Cnep1r1, Nuclear envelope phosphatase-regulatory subunit 1 in Mus musculus

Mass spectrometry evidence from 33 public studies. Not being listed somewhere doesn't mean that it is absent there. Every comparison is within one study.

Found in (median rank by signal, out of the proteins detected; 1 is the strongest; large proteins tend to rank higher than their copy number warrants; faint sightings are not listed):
- liver-recruited macrophages  rank 2600 of 4600 (1 study)
- cardiomyocytes  rank 2900 of 5500 (1 study)
- embryonic fibroblasts  rank 4000 of 7700 (5 studies, 2600 to 5100)
- brown adipose tissue  rank 3900 of 7000 (2 studies, 3200 to 4600)
- peritoneal macrophages  rank 4000 of 6800 (1 study)
- splenic red pulp macrophages  rank 4100 of 6400 (1 study)
- pancreas  rank 4500 of 7900 (1 study)
- heart  rank 4200 of 6000 (1 study)
- BV-2 cells  rank 4900 of 8100 (1 study)
- subcutaneous adipose tissue  rank 5100 of 8700 (1 study)
- CD8+ T cells  rank 4600 of 6900 (2 studies, 4200 to 4900)
- microglia  rank 5000 of 8300 (2 studies, 4300 to 5800)
- embryonic stem cells  rank 4700 of 7000 (2 studies, 3600 to 5800)
- visceral adipose tissue  rank 5200 of 8700 (1 study)
- Hepa 1-6 cells  rank 5000 of 7800 (1 study)
- testis  rank 5500 of 8400 (1 study)
- kidney glomerulus  rank 5700 of 8800 (1 study)
- MIN6 cells  rank 5600 of 8300 (1 study)
- cortical neurons  rank 5700 of 8600 (1 study)
- IMG microglial cells  rank 5700 of 8100 (1 study)
- colon  rank 6000 of 8800 (1 study)
- glomeruli  rank 6400 of 9700 (1 study)

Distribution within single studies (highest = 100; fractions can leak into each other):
- fractions of neural stem cells: nucleus 100, whole 41, cytosol 14

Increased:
- anti-CD40 + IL-4 (40 h) vs naive [B cells purified from lymph nodes of adult C57BL/6 mice]: 1.6× (n=3)
- anti-IgM + anti-CD40 (40 h) vs naive [B cells purified from lymph nodes of adult C57BL/6 mice]: 1.5× (n=3)
- anti-IgM + anti-CD40 + IL-4 (40 h) vs naive [B cells purified from lymph nodes of adult C57BL/6 mice]: 1.7× (n=3)
- CYLD-deficient vs wild-type, day 3 of reprogramming [mouse embryonic fibroblasts and early iPSC colonies during reprogramming with Yamanaka factors]: 1.9× (n=3)
- CYLD-deficient vs wild-type, day 4 of reprogramming [mouse embryonic fibroblasts and early iPSC colonies during reprogramming with Yamanaka factors]: 2.2× (n=3)
- GCN2iB vs DMSO, in normal arginine medium [mouse MBEC4 brain microvascular endothelial cells]: 1.6× (n=3)
- postnatal day 15 vs day 10 [oocytes isolated from mouse ovaries]: 1.6× (n=6)

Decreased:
- TLR9 ligand added vs none, in Rock1 knockout B cells stimulated with anti-IgM and anti-CD40 [splenic CD23+ B cells from mice, purified and stimulated in vitro]: 1.5× (n=4)
- 4 weeks vs 1 week of age [kidney of C57BL/6J mice]: 1.7× (n=10)

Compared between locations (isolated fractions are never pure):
- nucleus vs whole cell input [mouse neural stem cells]: 2.4× higher (n=4)
- nucleus vs cytosol [mouse neural stem cells]: 7.3× higher (n=4)